# RIMS4 (Regulating synaptic membrane exocytosis protein 4) in Homo sapiens [Q9H426]

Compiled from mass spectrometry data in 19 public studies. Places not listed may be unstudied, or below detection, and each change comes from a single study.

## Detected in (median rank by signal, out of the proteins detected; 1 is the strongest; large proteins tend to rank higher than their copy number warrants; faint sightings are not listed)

white matter | no. 4000 of 6900 (1 study)
prefrontal cortex | no. 4600 of 8500 (1 study)
temporal cortex | no. 3600 of 5300 (1 study)
cortical organoids | no. 3900 of 6100 (1 study)
induced pluripotent stem cells | no. 4800 of 8800 (4 studies, 3700 to 5700)
iPSC-derived neurons | no. 4700 of 8200 (2 studies, 4200 to 5100)
iPSC-derived endothelial cells | no. 4200 of 6700 (1 study)
embryoid bodies | no. 5800 of 9500 (1 study)
HEK293T cells | no. 5600 of 8500 (2 studies, 4200 to 6900)

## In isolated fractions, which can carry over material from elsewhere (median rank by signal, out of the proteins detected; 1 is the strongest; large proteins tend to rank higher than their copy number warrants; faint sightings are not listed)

angular gyrus, sarkosyl-insoluble fraction | no. 2100 of 7500 (1 study)

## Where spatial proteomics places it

plasma membrane (UniProt gives synapse) | iNeurons

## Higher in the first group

10-week cortical organoids differentiated from human induced pluripotent stem cells vs human induced pluripotent stem cells (UCLiOO017-A-1 line) | cortical organoids (IDMA medium) vs undifferentiated iPSCs | 1.7x (n=3)
human HEK293T cells | ATP5PD knockout vs wild type | 1.7x (n=3)
human hiPSC-derived Ngn2-induced neurons vs human hiPSCs | Ngn2-induced neurons (18 days) vs hiPSCs | 2.6x (n=2)
human induced pluripotent stem cells 201B7 vs human dermal fibroblasts HDF1388 in culture | iPSC 201B7 vs parental dermal fibroblasts | quantified only in iPSC (n=3)
human NGN3-inducible iPSC-derived neurons (NGN3m line) differentiated in culture | day 5 vs day 3 of doxycycline-induced NGN3 differentiation | 3.1x (n=3)

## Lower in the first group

cultured human cells (FamC set) | Torin plus ATR inhibitor vs Torin alone | 1.5x (n=4)
embryoid bodies differentiated from human H9 embryonic stem cells vs human H9 embryonic stem cells | embryoid body differentiation vs undifferentiated stem cells | 1.4x (n=3)
H9 human embryonic stem cells differentiating into induced neurons by NGN2 induction | day 1 vs day 0 of neuronal differentiation | 2.2x (n=2)
H9 human embryonic stem cells differentiating into induced neurons by NGN2 induction | day 2 vs day 0 of neuronal differentiation | 2.1x (n=2)
H9 human embryonic stem cells differentiating into induced neurons by NGN2 induction | day 4 vs day 0 of neuronal differentiation | 2.5x (n=2)
H9 human embryonic stem cells differentiating into induced neurons by NGN2 induction | day 6 vs day 0 of neuronal differentiation | 1.9x (n=2)
H9 human embryonic stem cells differentiating into induced neurons by NGN2 induction | day 8 vs day 0 of neuronal differentiation | 1.9x (n=2)
human induced pluripotent stem cells differentiated into keratinocytes in culture | day 17 of differentiation vs day 0 | quantified only in Day 0 (n=5)
human KOLF2.1J iPSCs differentiated into neurons in culture | day 3 of neuronal differentiation vs undifferentiated iPSCs | 1.7x (n=5)
human iPSC-derived (KOLF2.1J) neurons differentiated for 21 days | HSV-1 (MOI 0.1, 5 days) vs mock infection | 3.5x (n=3)
human iPSC-derived (KOLF2.1J) neurons differentiated for 21 days | HSV-1 (MOI 1, 5 days) vs mock infection | 3.2x (n=3)

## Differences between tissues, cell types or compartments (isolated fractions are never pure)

Homo sapiens | HUVECs vs iPSCs | quantified only in iPSC (n=3)